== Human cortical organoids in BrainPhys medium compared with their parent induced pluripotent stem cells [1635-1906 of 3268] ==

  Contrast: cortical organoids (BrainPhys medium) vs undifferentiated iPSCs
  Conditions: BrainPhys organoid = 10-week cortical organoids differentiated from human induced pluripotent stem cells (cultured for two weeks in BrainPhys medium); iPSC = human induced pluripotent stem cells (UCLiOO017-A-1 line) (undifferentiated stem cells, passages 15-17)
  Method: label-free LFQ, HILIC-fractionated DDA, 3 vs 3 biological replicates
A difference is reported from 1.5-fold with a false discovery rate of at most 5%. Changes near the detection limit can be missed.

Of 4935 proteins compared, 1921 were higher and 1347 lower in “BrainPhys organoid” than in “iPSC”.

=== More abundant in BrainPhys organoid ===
Symbol	Protein id	Description	Fold	Replicates agreeing	q
ACTR1B	P42025	Beta-centractin	3.5-fold	3/3	0.002
TRAF6	Q9Y4K3	TNF receptor-associated factor 6	3.5-fold	3/3	0.0009
NDUFB4	O95168	NADH dehydrogenase [ubiquinone] 1 beta subcomplex subunit 4	3.5-fold	3/3	0.0001
SPTBN2	O15020	Spectrin beta chain, non-erythrocytic 2	3.5-fold	3/3	9e-05
DGLUCY	Q7Z3D6	D-glutamate cyclase, mitochondrial	3.5-fold	3/3	0.004
IARS2	Q9NSE4	Isoleucine--tRNA ligase, mitochondrial	3.4-fold	3/3	5e-05
DYNC1H1	Q14204	Cytoplasmic dynein 1 heavy chain 1	3.4-fold	3/3	4e-05
ACADM	P11310	Medium-chain specific acyl-CoA dehydrogenase, mitochondrial	3.4-fold	3/3	0.0002
NDUFB5	O43674	NADH dehydrogenase [ubiquinone] 1 beta subcomplex subunit 5, mitochondrial	3.4-fold	3/3	0.0005
ATP5MG	O75964	ATP synthase F(0) complex subunit g, mitochondrial	3.4-fold	3/3	0.001
RAB31	Q13636	Ras-related protein Rab-31	3.4-fold	3/3	0.003
GSK3A	P49840	Glycogen synthase kinase-3 alpha	3.4-fold	3/3	0.0002
RAB2B	Q8WUD1	Ras-related protein Rab-2B	3.4-fold	3/3	0.001
RALGAPA1	Q6GYQ0	Ral GTPase-activating protein subunit alpha-1	3.4-fold	3/3	0.01
LIN7A	O14910	Protein lin-7 homolog A	3.4-fold	3/3	0.0004
MYO18A	Q92614	Unconventional myosin-XVIIIa	3.4-fold	3/3	4e-05
MECP2	P51608	Methyl-CpG-binding protein 2	3.4-fold	3/3	0.0002
AP2M1	Q96CW1	AP-2 complex subunit mu	3.4-fold	3/3	0.0002
DNAJB2	P25686	DnaJ homolog subfamily B member 2	3.4-fold	3/3	0.0004
ETFB	P38117	Electron transfer flavoprotein subunit beta	3.4-fold	3/3	7e-05
CA2	P00918	Carbonic anhydrase 2	3.4-fold	3/3	0.002
MECR	Q9BV79	Enoyl-[acyl-carrier-protein] reductase, mitochondrial	3.4-fold	3/3	0.003
ARPC2	O15144	Actin-related protein 2/3 complex subunit 2	3.4-fold	3/3	0.0005
SLC25A6	P12236	ADP/ATP translocase 3	3.4-fold	3/3	0.02
OCRL	Q01968	Inositol polyphosphate 5-phosphatase OCRL	3.4-fold	3/3	0.0002
PTDSS2	Q9BVG9	Phosphatidylserine synthase 2	3.4-fold	3/3	0.0005
MRPS10	P82664	Small ribosomal subunit protein uS10m	3.4-fold	3/3	0.0002
XPR1	Q9UBH6	Solute carrier family 53 member 1	3.4-fold	3/3	0.002
OGDH	Q02218	2-oxoglutarate dehydrogenase complex component E1	3.4-fold	3/3	6e-05
DGKA	P23743	Diacylglycerol kinase alpha	3.3-fold	3/3	0.001
TBC1D10B	Q4KMP7	TBC1 domain family member 10B	3.3-fold	3/3	0.0003
PITPNM1	O00562	Membrane-associated phosphatidylinositol transfer protein 1	3.3-fold	3/3	0.001
SBF2	Q86WG5	Myotubularin-related protein 13	3.3-fold	3/3	0.004
HSPE1-MOB4	S4R3N1	10 kDa heat shock protein, mitochondrial	3.3-fold	3/3	0.0006
DDAH2	O95865	Putative hydrolase DDAH2	3.3-fold	3/3	0.001
PFKM	P08237	ATP-dependent 6-phosphofructokinase, muscle type	3.3-fold	3/3	3e-05
ACAD8	Q9UKU7	Isobutyryl-CoA dehydrogenase, mitochondrial	3.3-fold	3/3	0.001
VPS16	Q9H269	Vacuolar protein sorting-associated protein 16 homolog	3.3-fold	3/3	0.0001
YWHAE	P62258	14-3-3 protein epsilon	3.3-fold	3/3	0.0001
ATP2A2	P16615	Sarcoplasmic/endoplasmic reticulum calcium ATPase 2	3.3-fold	3/3	0.0002
DPM3	Q9P2X0	Dolichol-phosphate mannosyltransferase subunit 3	3.3-fold	3/3	0.002
CDC42	P60953	Cell division control protein 42 homolog	3.3-fold	3/3	0.01
UQCRB	P14927	Cytochrome b-c1 complex subunit 7	3.3-fold	3/3	0.0003
GET3	O43681	ATPase GET3	3.3-fold	3/3	0.0002
STX7	O15400	Syntaxin-7	3.3-fold	3/3	0.0002
XPNPEP1	Q9NQW7	Xaa-Pro aminopeptidase 1	3.2-fold	3/3	0.0001
DECR1	Q16698	2,4-dienoyl-CoA reductase [(3E)-enoyl-CoA-producing], mitochondrial	3.2-fold	3/3	0.0002
ACSF3	Q4G176	Malonate--CoA ligase ACSF3, mitochondrial	3.2-fold	3/3	0.0009
UBXN6	Q9BZV1	UBX domain-containing protein 6	3.2-fold	3/3	0.0002
ACTR1A	P61163	Alpha-centractin	3.2-fold	3/3	0.0001
ZZEF1	O43149	Zinc finger ZZ-type and EF-hand domain-containing protein 1	3.2-fold	3/3	0.005
H3-7	Q5TEC6	Histone H3-7	3.2-fold	3/3	0.0002
RAB23	Q9ULC3	Ras-related protein Rab-23	3.2-fold	3/3	0.0004
STARD3NL	O95772	STARD3 N-terminal-like protein	3.2-fold	3/3	0.0009
NDRG2	Q9UN36	Protein NDRG2	3.2-fold	3/3	0.002
SCAMP1	O15126	Secretory carrier-associated membrane protein 1	3.2-fold	3/3	0.0006
ODR4	Q5SWX8	Protein odr-4 homolog	3.2-fold	3/3	0.003
PDXK	O00764	Pyridoxal kinase	3.2-fold	3/3	0.001
EGLN1	Q9GZT9	Egl nine homolog 1	3.2-fold	3/3	0.005
CORO7	P57737	Coronin-7	3.2-fold	3/3	0.0005
ATP6V1E1	P36543	V-type proton ATPase subunit E 1	3.2-fold	3/3	9e-05
PPP3CA	Q08209	Protein phosphatase 3 catalytic subunit alpha	3.2-fold	3/3	0.0006
ARFGEF3	Q5TH69	Brefeldin A-inhibited guanine nucleotide-exchange protein 3	3.1-fold	3/3	0.0007
WIPF3	A6NGB9	WAS/WASL-interacting protein family member 3	3.1-fold	2/2	0.02
LGALSL	Q3ZCW2	Galectin-related protein	3.1-fold	3/3	0.003
SDHA	P31040	Succinate dehydrogenase [ubiquinone] flavoprotein subunit, mitochondrial	3.1-fold	3/3	0.0002
PSMD14	O00487	26S proteasome non-ATPase regulatory subunit 14	3.1-fold	3/3	0.005
RAB21	Q9UL25	Ras-related protein Rab-21	3.1-fold	3/3	0.0008
AK3	Q9UIJ7	GTP:AMP phosphotransferase AK3, mitochondrial	3.1-fold	3/3	0.0003
RAB5B	P61020	Ras-related protein Rab-5B	3.1-fold	3/3	0.008
AAK1	Q2M2I8	AP2-associated protein kinase 1	3.1-fold	3/3	0.004
NME3	Q13232	Nucleoside diphosphate kinase 3	3.1-fold	3/3	0.0002
FXR2	P51116	RNA-binding protein FXR2	3.1-fold	3/3	0.0002
RABEP1	Q15276	Rab GTPase-binding effector protein 1	3.1-fold	3/3	0.0002
DPYSL3	Q14195	Dihydropyrimidinase-related protein 3	3.1-fold	3/3	0.0002
ARF6	P62330	ADP-ribosylation factor 6	3.1-fold	3/3	0.003
RMND1	Q9NWS8	Required for meiotic nuclear division protein 1 homolog	3.1-fold	3/3	0.004
DLD	P09622	Dihydrolipoyl dehydrogenase, mitochondrial	3.1-fold	3/3	0.0004
MBOAT7	Q96N66	Membrane-bound acylglycerophosphatidylinositol O-acyltransferase MBOAT7	3-fold	3/3	0.0004
SEC11A	P67812	Signal peptidase complex catalytic subunit SEC11A	3-fold	2/2	0.003
UQCRQ	O14949	Cytochrome b-c1 complex subunit 8	3-fold	3/3	0.0004
MTHFR	P42898	Methylenetetrahydrofolate reductase (NADPH)	3-fold	3/3	0.001
RIC8A	Q9NPQ8	Chaperone Ric-8A	3-fold	3/3	0.0005
UQCRH	P07919	Cytochrome b-c1 complex subunit 6, mitochondrial	3-fold	3/3	0.006
CCDC90B	Q9GZT6	Coiled-coil domain-containing protein 90B, mitochondrial	3-fold	3/3	0.002
WDR82	Q6UXN9	WD repeat-containing protein 82	3-fold	3/3	0.002
DCTN4	Q9UJW0	Dynactin subunit 4	3-fold	3/3	0.0002
COCH	O43405	Cochlin	3-fold	2/2	0.004
ATP1A1	P05023	Sodium/potassium-transporting ATPase subunit alpha-1	3-fold	3/3	0.0005
C11orf68	Q9H3H3	UPF0696 protein C11orf68	3-fold	3/3	0.0005
PDPK1/PDPK2P	O15530	3-phosphoinositide-dependent protein kinase 1	3-fold	3/3	0.0003

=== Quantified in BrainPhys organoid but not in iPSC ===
Gene	Accession	Protein name	Replicates detected
SCAMP4	Q969E2	Secretory carrier-associated membrane protein 4	3/3
INPP1	P49441	Inositol polyphosphate 1-phosphatase	3/3
SYT12	Q8IV01	Synaptotagmin-12	3/3
PTPN5	P54829	Tyrosine-protein phosphatase non-receptor type 5	3/3
CYTH3	O43739	Cytohesin-3	3/3
NTNG2	Q96CW9	Netrin-G2	3/3
CPT1A	P50416	Carnitine O-palmitoyltransferase 1, liver isoform	3/3
ST6GAL2	Q96JF0	Beta-galactoside alpha-2,6-sialyltransferase 2	3/3
GAREM1	Q9H706	GRB2-associated and regulator of MAPK protein 1	3/3
ARHGAP33	O14559	Rho GTPase-activating protein 33	3/3
DMWD	Q09019	Dystrophia myotonica WD repeat-containing protein	3/3
PAX6	P26367	Paired box protein Pax-6	3/3
ZNF512B	Q96KM6	Zinc finger protein 512B	3/3
DISP2	A7MBM2	Protein dispatched homolog 2	3/3
YOD1	Q5VVQ6	Ubiquitin thioesterase OTU1	3/3
SYVN1	Q86TM6	E3 ubiquitin-protein ligase synoviolin	3/3
SLC22A17	Q8WUG5	Solute carrier family 22 member 17	3/3
ADGRB3	O60242	Adhesion G protein-coupled receptor B3	3/3
DPF1	Q92782	Zinc finger protein neuro-d4	3/3
LRRC7	Q96NW7	Leucine-rich repeat-containing protein 7	3/3
DHRS13	Q6UX07	Dehydrogenase/reductase SDR family member 13	3/3
ICA1L	Q8NDH6	Islet cell autoantigen 1-like protein	3/3
PLEKHM2	Q8IWE5	Pleckstrin homology domain-containing family M member 2	3/3
PLCXD2	Q0VAA5	PI-PLC X domain-containing protein 2	3/3
CHCHD1	Q96BP2	Small ribosomal subunit protein mS37	3/3
CRELD1	Q96HD1	Protein disulfide isomerase CRELD1	3/3
PLCD3	Q8N3E9	1-phosphatidylinositol 4,5-bisphosphate phosphodiesterase delta-3	3/3
KIAA1549L	Q6ZVL6	UPF0606 protein KIAA1549L	3/3
NAV3	Q8IVL0	Neuron navigator 3	3/3
MMP24	Q9Y5R2	Matrix metalloproteinase-24	3/3
DACT3	Q96B18	Dapper homolog 3	3/3
SYBU	Q9NX95	Syntabulin	3/3
RGS6	P49758	Regulator of G-protein signaling 6	3/3
LYRM1	O43325	LYR motif-containing protein 1	3/3
UQCC1	Q9NVA1	Ubiquinol-cytochrome c reductase complex assembly factor 1	3/3
SNRK	Q9NRH2	SNF-related serine/threonine-protein kinase	3/3
MRPL35	Q9NZE8	Large ribosomal subunit protein bL35m	3/3
CPEB3	Q8NE35	Cytoplasmic polyadenylation element-binding protein 3	3/3
RNF170	Q96K19	E3 ubiquitin-protein ligase RNF170	3/3
ACADS	P16219	Short-chain specific acyl-CoA dehydrogenase, mitochondrial	3/3
SNX25	Q9H3E2	Sorting nexin-25	3/3
COMMD6	Q7Z4G1	COMM domain-containing protein 6	3/3
SLC11A2	P49281	Natural resistance-associated macrophage protein 2	3/3
CCM2	Q9BSQ5	Cerebral cavernous malformations 2 protein	3/3
CHST11	Q9NPF2	Carbohydrate sulfotransferase 11	3/3
SEMA4G	Q9NTN9	Semaphorin-4G	3/3
UVRAG	Q9P2Y5	UV radiation resistance-associated gene protein	3/3
CPNE7	Q9UBL6	Copine-7	3/3
SORCS3	Q9UPU3	VPS10 domain-containing receptor SorCS3	3/3
C19orf12	Q9NSK7	Protein C19orf12	3/3
SERAC1	Q96JX3	Protein SERAC1	3/3
CDH6	P55285	Cadherin-6	3/3
VPS28	Q9UK41	Vacuolar protein sorting-associated protein 28 homolog	3/3
ZEB2	O60315	Zinc finger E-box-binding homeobox 2	3/3
ABCB10	Q9NRK6	ATP-binding cassette sub-family B member 10, mitochondrial	3/3
MEGF8	Q7Z7M0	Multiple epidermal growth factor-like domains protein 8	3/3
B3GAT1	Q9P2W7	Galactosylgalactosylxylosylprotein 3-beta-glucuronosyltransferase 1	3/3
TIMP2	P16035	Metalloproteinase inhibitor 2	3/3
MAPK8IP1	Q9UQF2	C-Jun-amino-terminal kinase-interacting protein 1	3/3
SLC25A42	Q86VD7	Mitochondrial coenzyme A transporter SLC25A42	3/3
ANKRD13D	Q6ZTN6	Ankyrin repeat domain-containing protein 13D	3/3
IREB2	P48200	Iron-responsive element-binding protein 2	3/3
SPHK2	Q9NRA0	Sphingosine kinase 2	3/3
AADAT	Q8N5Z0	Kynurenine/alpha-aminoadipate aminotransferase, mitochondrial	3/3
PCDH9	Q9HC56	Protocadherin-9	3/3
SH3PXD2A	Q5TCZ1	SH3 and PX domain-containing protein 2A	3/3
TMEM151A	Q8N4L1	Transmembrane protein 151A	3/3
NAA38	Q9BRA0	N-alpha-acetyltransferase 38, NatC auxiliary subunit	3/3
GRN	P28799	Progranulin	3/3
AKAP7	O43687	A-kinase anchor protein 7 isoforms alpha and beta	3/3
ENTPD6	O75354	Ectonucleoside triphosphate diphosphohydrolase 6	3/3
TENM1	Q9UKZ4	Teneurin-1	3/3
PLEKHA2	Q9HB19	Pleckstrin homology domain-containing family A member 2	3/3
UBE3B	Q7Z3V4	Ubiquitin-protein ligase E3B	3/3
NTRK3	Q16288	NT-3 growth factor receptor	3/3
CNTN3	Q9P232	Contactin-3	3/3
ADCY5	O95622	Adenylate cyclase type 5	3/3
SLC12A6	Q9UHW9	Solute carrier family 12 member 6	3/3
ADCK5	Q3MIX3	Uncharacterized aarF domain-containing protein kinase 5	3/3
SLC12A5	Q9H2X9	Solute carrier family 12 member 5	3/3
GRM2	Q14416	Metabotropic glutamate receptor 2	3/3
SLC8A3	P57103	Sodium/calcium exchanger 3	3/3
EPHB3	P54753	Ephrin type-B receptor 3	3/3
RALYL	B3KT61	RALY RNA binding protein like	3/3
NCBP2AS2	Q69YL0	Protein NCBP2AS2	3/3
ZNF385D	Q9H6B1	Zinc finger protein 385D	3/3
PCBP4	P57723	Poly(rC)-binding protein 4	3/3
DOLPP1	Q86YN1	Dolichyldiphosphatase 1	3/3
CHST2	Q9Y4C5	Carbohydrate sulfotransferase 2	3/3
PIGU	Q9H490	GPI-anchor transamidase component PIGU	3/3
USP35	Q9P2H5	Ubiquitin carboxyl-terminal hydrolase 35	3/3

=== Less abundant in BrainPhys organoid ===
Symbol	Accession	Name	Fold	Replicates agreeing	q
SRBD1	Q8N5C6	S1 RNA-binding domain-containing protein 1	4.2-fold	2/2	0.006
ACTN4	O43707	Alpha-actinin-4	4.2-fold	3/3	5e-05
RPS27L	Q71UM5	Ribosomal protein eS27-like	4.2-fold	3/3	0.0009
IRF3	Q14653	Interferon regulatory factor 3	4.2-fold	2/2	0.01
PML	P29590	Protein PML	4.2-fold	3/3	0.0003
GTF3C1	Q12789	General transcription factor 3C polypeptide 1	4.2-fold	3/3	0.002
UBE2I	P63279	SUMO-conjugating enzyme UBC9	4.2-fold	3/3	0.0001
FHL3	Q13643	Four and a half LIM domains protein 3	4.1-fold	3/3	0.0004
PPP1R2/PPP1R2B	P41236	Protein phosphatase inhibitor 2	4.1-fold	3/3	0.007
SMARCA5	O60264	SWI/SNF-related matrix-associated actin-dependent regulator of chromatin subfamily A member 5	4.1-fold	3/3	5e-05
MEPCE	Q7L2J0	7SK snRNA methylphosphate capping enzyme	4.1-fold	3/3	0.003
SLC27A3	Q5K4L6	Long-chain fatty acid transport protein 3	4.1-fold	2/2	0.0005
XRCC1	P18887	DNA repair protein XRCC1	4.1-fold	3/3	0.005
FBLN1	P23142	Fibulin-1	4.1-fold	3/3	0.02
RBMX	P38159	RNA-binding motif protein, X chromosome	4.1-fold	3/3	0.0004
NUP54	Q7Z3B4	Nucleoporin p54	4.1-fold	3/3	0.0002
PEG10	Q86TG7	Retrotransposon-derived protein PEG10	4.1-fold	3/3	0.001
SNRPB2	P08579	U2 small nuclear ribonucleoprotein B''	4.1-fold	3/3	0.001
HCFC1	P51610	Host cell factor 1	4.1-fold	3/3	4e-05
TRIM27	P14373	Zinc finger protein RFP	4.1-fold	2/2	0.0009
RPL7A	P62424	Large ribosomal subunit protein eL8	4.1-fold	3/3	0.0001
RPS25	P62851	Small ribosomal subunit protein eS25	4.1-fold	3/3	0.007
LEMD3	Q9Y2U8	Inner nuclear membrane protein Man1	4.1-fold	3/3	0.001
XRCC4	Q13426	DNA repair protein XRCC4	4-fold	2/2	0.009
SF3B5	Q9BWJ5	Splicing factor 3B subunit 5	4-fold	2/2	0.0003
GALNT1	Q10472	Polypeptide N-acetylgalactosaminyltransferase 1	4-fold	2/2	0.001
PNP	P00491	Purine nucleoside phosphorylase	4-fold	3/3	0.006
GPC4	O75487	Glypican-4	4-fold	3/3	0.005
DDX41	Q9UJV9	Probable ATP-dependent RNA helicase DDX41	4-fold	3/3	0.0002
PAPSS1	O43252	Bifunctional 3'-phosphoadenosine 5'-phosphosulfate synthase 1	4-fold	3/3	0.0006
RPS18	P62269	Small ribosomal subunit protein uS13	4-fold	3/3	0.0002
SHROOM2	Q13796	Protein Shroom2	4-fold	3/3	9e-05
PHGDH	O43175	D-3-phosphoglycerate dehydrogenase	4-fold	3/3	5e-05
YTHDC1	Q96MU7	YTH domain-containing protein 1	4-fold	3/3	0.0007
ASPSCR1	Q9BZE9	Tether containing UBX domain for GLUT4	4-fold	2/2	0.002
APOE	P02649	Apolipoprotein E	4-fold	3/3	0.0002
PPP1R8	Q12972	Nuclear inhibitor of protein phosphatase 1	4-fold	3/3	0.002
ORC4	O43929	Origin recognition complex subunit 4	4-fold	3/3	0.001
CALB1	P05937	Calbindin	4-fold	3/3	0.002
PDAP1	Q13442	28 kDa heat- and acid-stable phosphoprotein	4-fold	3/3	0.0008
IQCB1	Q15051	IQ calmodulin-binding motif-containing protein 1	3.9-fold	2/2	0.009
SMAD4	Q13485	Mothers against decapentaplegic homolog 4	3.9-fold	3/3	0.0004
SNX5	Q9Y5X3	Sorting nexin-5	3.9-fold	3/3	0.0008
CHLSN	Q9BRJ6	Protein cholesin	3.9-fold	3/3	0.0009
RPL9	P32969	Large ribosomal subunit protein uL6	3.9-fold	3/3	0.003
EIF3M	Q7L2H7	Eukaryotic translation initiation factor 3 subunit M	3.9-fold	2/2	0.006
SETD1A	O15047	Histone-lysine N-methyltransferase SETD1A	3.9-fold	3/3	0.002
ECHDC1	Q9NTX5	Ethylmalonyl-CoA decarboxylase	3.9-fold	3/3	0.001
ENY2	Q9NPA8	Transcription and mRNA export factor ENY2	3.9-fold	3/3	0.002
SMARCE1	Q969G3	SWI/SNF-related matrix-associated actin-dependent regulator of chromatin subfamily E member 1	3.9-fold	3/3	0.0002
ILK	Q13418	Scaffold protein ILK	3.9-fold	3/3	0.0008
EIF5B	O60841	Eukaryotic translation initiation factor 5B	3.9-fold	3/3	2e-05
MIOS	Q9NXC5	GATOR2 complex protein MIOS	3.9-fold	3/3	0.0002
MB21D2	Q8IYB1	Nucleotidyltransferase MB21D2	3.8-fold	2/2	0.001
DPF2	Q92785	Zinc finger protein ubi-d4	3.8-fold	2/2	0.003
EIF3A	Q14152	Eukaryotic translation initiation factor 3 subunit A	3.8-fold	3/3	3e-05
RPL27	P61353	Large ribosomal subunit protein eL27	3.8-fold	3/3	0.0002
TAF6	P49848	Transcription initiation factor TFIID subunit 6	3.8-fold	2/2	0.006
UBAP2L	Q14157	Ubiquitin-associated protein 2-like	3.8-fold	3/3	0.001
LSM6	P62312	U6 snRNA-associated Sm-like protein LSm6	3.8-fold	3/3	0.0002
GTPBP4	Q9BZE4	GTP-binding protein 4	3.8-fold	3/3	0.0003
HK2	P52789	Hexokinase-2	3.8-fold	3/3	0.003
U2SURP	O15042	U2 snRNP-associated SURP motif-containing protein	3.8-fold	3/3	0.0003
INTS5	Q6P9B9	Integrator complex subunit 5	3.8-fold	3/3	0.002
CPSF2	Q9P2I0	Cleavage and polyadenylation specificity factor subunit 2	3.8-fold	3/3	0.0001
CLIC1	O00299	Chloride intracellular channel protein 1	3.8-fold	3/3	9e-05
RNF214	Q8ND24	RING finger protein 214	3.8-fold	3/3	0.0007
PNN	Q9H307	Pinin	3.8-fold	3/3	9e-05
EIF2S2	P20042	Eukaryotic translation initiation factor 2 subunit 2	3.8-fold	3/3	0.0003
RPL7	P18124	Large ribosomal subunit protein uL30	3.8-fold	3/3	0.0001
EXOSC8	Q96B26	Exosome complex component RRP43	3.8-fold	3/3	0.0005
RPL31	P62899	Large ribosomal subunit protein eL31	3.8-fold	3/3	0.0001
PDXDC1	Q6P996	Pyridoxal-dependent decarboxylase domain-containing protein 1	3.8-fold	3/3	0.0002
CLTA	P09496	Clathrin light chain A	3.8-fold	3/3	9e-05
EIF4G1	Q04637	Eukaryotic translation initiation factor 4 gamma 1	3.8-fold	3/3	4e-05
LSM14A	Q8ND56	Protein LSM14 homolog A	3.7-fold	3/3	0.0004
ZNF638	Q14966	Zinc finger protein 638	3.7-fold	3/3	8e-05
PWP2	Q15269	Periodic tryptophan protein 2 homolog	3.7-fold	3/3	0.001
KTN1	Q86UP2	Kinectin	3.7-fold	3/3	0.0005
MCRIP1	C9JLW8	Mapk-regulated corepressor-interacting protein 1	3.7-fold	2/2	0.002
CSTF1	Q05048	Cleavage stimulation factor subunit 1	3.7-fold	3/3	0.0004
SMARCA4	P51532	SWI/SNF-related matrix-associated actin-dependent regulator of chromatin subfamily A member 4	3.7-fold	3/3	7e-05
DNAJC7	Q99615	DnaJ homolog subfamily C member 7	3.7-fold	3/3	8e-05
RPP30	P78346	Ribonuclease P protein subunit p30	3.7-fold	3/3	0.0004
PDRG1	Q9NUG6	p53 and DNA damage-regulated protein 1	3.7-fold	2/2	0.003
RANBP3	Q9H6Z4	Ran-binding protein 3	3.7-fold	3/3	0.005
TPM4	A0A2R8Y5V9	Tropomyosin 4	3.6-fold	3/3	0.0002
TARS1	P26639	Threonine--tRNA ligase 1, cytoplasmic	3.6-fold	3/3	4e-05
SERPINB9	P50453	Serpin B9	3.6-fold	3/3	0.006
NAP1L1	P55209	Nucleosome assembly protein 1-like 1	3.6-fold	3/3	0.0002